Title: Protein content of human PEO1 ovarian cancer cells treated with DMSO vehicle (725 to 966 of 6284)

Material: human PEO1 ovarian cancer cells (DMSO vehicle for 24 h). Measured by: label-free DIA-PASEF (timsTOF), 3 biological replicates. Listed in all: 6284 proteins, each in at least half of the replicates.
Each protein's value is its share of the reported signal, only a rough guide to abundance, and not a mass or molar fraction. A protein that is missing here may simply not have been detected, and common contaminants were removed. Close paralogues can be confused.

rank	gene	abundance (ppm)
725	SRP14	260
726	GSN	260
727	PNN	260
728	MRPS14	260
729	ACAD9	260
730	PFN1	260
731	DDX24	260
732	ATP6AP2	260
733	SUCLG1	260
734	TMEM163	260
735	ACLY	260
736	PA2G4	260
737	GRSF1	260
738	UBTF	260
739	PCNA	260
740	NIPSNAP1	250
741	BAX	250
742	SNRPD2	250
743	FASN	250
744	ARL6IP5	250
745	RBM14	250
746	PTEN	250
747	SPARC	250
748	RPS24	250
749	GNAI3	250
750	TSFM	250
751	TRMT10C	250
752	UTP18	250
753	OPA1	250
754	NCLN	250
755	SPOCK2	250
756	PRDX2	250
757	SEPTIN7	250
758	KPNB1	250
759	STIP1	250
760	RPS26	250
761	ATAD3B	250
762	GLRX5	250
763	BLTP2	250
764	FBXO11	250
765	POR	250
766	ERMP1	250
767	TST	250
768	PLOD1	250
769	HLA-B	250
770	GAA	250
771	RPL7L1	250
772	NUP210	240
773	COX6B1	240
774	MRPS35	240
775	MSLN	240
776	LUC7L3	240
777	EML4	240
778	AK3	240
779	DERL1	240
780	ILVBL	240
781	PHGDH	240
782	NDUFB4	240
783	SYNJ2BP	240
784	MDH1	240
785	LNPEP	240
786	NUP98	240
787	TPX2	240
788	ATP5MK	240
789	DDB1	240
790	RBM8A	240
791	CTNNA1	240
792	HLA-A	240
793	SACM1L	240
794	HSD17B11	240
795	AHCY	240
796	RRP12	240
797	LAMA3	240
798	MST1R	240
799	NDUFA6	240
800	TAP2	240
801	SERBP1	240
802	LAMA5	240
803	CPOX	240
804	FECH	240
805	UTRN	240
806	CTSZ	240
807	SAR1A	240
808	MRPS2	230
809	FLNB	230
810	ATP2B4	230
811	NCOA5	230
812	SMU1	230
813	MTHFD2	230
814	DUT	230
815	ASPH	230
816	PLOD3	230
817	NDUFS7	230
818	TM9SF3	230
819	HMGA1	230
820	MT-CO2	230
821	FAF2	230
822	S100A13	230
823	RRBP1	230
824	NQO1	230
825	MRPS28	230
826	MRPL39	230
827	PGAM1	230
828	ABCB7	230
829	PSMA6	230
830	EEF1D	230
831	HDLBP	230
832	CCT7	230
833	FAM162A	230
834	SRSF2	220
835	TIMM50	220
836	ARGLU1	220
837	NDUFS2	220
838	MRPS16	220
839	FLOT1	220
840	MRPL53	220
841	MRPL50	220
842	POLDIP2	220
843	TLN1	220
844	LEMD3	220
845	WARS2	220
846	CPNE1	220
847	SMPD4	220
848	COX7A2L	220
849	BCAT2	220
850	TRIM28	220
851	ACAA1	220
852	HLA-C	220
853	NOC4L	220
854	RPS3	220
855	HMGB1	220
856	CCT6A	220
857	POLDIP3	220
858	OXA1L	220
859	HPDL	220
860	DNTTIP2	220
861	DDX23	220
862	HMOX1	210
863	CLPX	210
864	HACD2	210
865	TM9SF2	210
866	CDC37	210
867	IDH2	210
868	NHP2	210
869	MRPL55	210
870	MYL12A	210
871	F11R	210
872	TIMM29	210
873	CYP51A1	210
874	MRPS7	210
875	YY1	210
876	NNT	210
877	CENPA	210
878	RPS17	210
879	ISY1	210
880	PTBP3	210
881	ERH	210
882	DBN1	210
883	EGFR	210
884	CNPY2	210
885	POGLUT3	210
886	NAXE	210
887	ATP13A1	210
888	VPS45	210
889	MRPL28	210
890	MAN2B1	210
891	RPSA	210
892	NARS1	210
893	CLPP	210
894	GNL3	210
895	CDK1	210
896	MRPL4	210
897	RING1	210
898	ATP5PB	210
899	NUDC	210
900	HINT2	210
901	COX7A2	200
902	TCAF2	200
903	MYDGF	200
904	CTNNB1	200
905	FTSJ3	200
906	TACO1	200
907	LPCAT1	200
908	CCT5	200
909	HCCS	200
910	NDUFA5	200
911	VCL	200
912	SPCS3	200
913	PGAM5	200
914	ADNP	200
915	PRXL2A	200
916	COL4A1	200
917	LIN7C	200
918	CNP	200
919	IDH1	200
920	MTHFD1L	200
921	POFUT1	200
922	TAF6L	200
923	ATP1A2	200
924	DNAJC11	200
925	NOC2L	200
926	TPBG	200
927	SARS2	200
928	TJP1	200
929	SEC61A1	200
930	SDF4	200
931	TKT	200
932	MAU2	200
933	CDC5L	200
934	TCOF1	200
935	RPS29	200
936	MYADM	200
937	BCAM	200
938	MICOS13	200
939	CHCHD3	200
940	MYBBP1A	200
941	MCU	200
942	PCBP1	200
943	UQCRB	200
944	STX7	200
945	RPL37A	200
946	GOPC	200
947	NSF	200
948	RBM28	200
949	TPT1	190
950	UHRF1	190
951	RTCB	190
952	SNW1	190
953	UGGT1	190
954	GOLIM4	190
955	RRP9	190
956	TMX2	190
957	BRIX1	190
958	RTN3	190
959	SNRPA	190
960	WDR36	190
961	CCAR2	190
962	NUP93	190
963	LAMTOR1	190
964	CTR9	190
965	ACOT2	190
966	GSR	190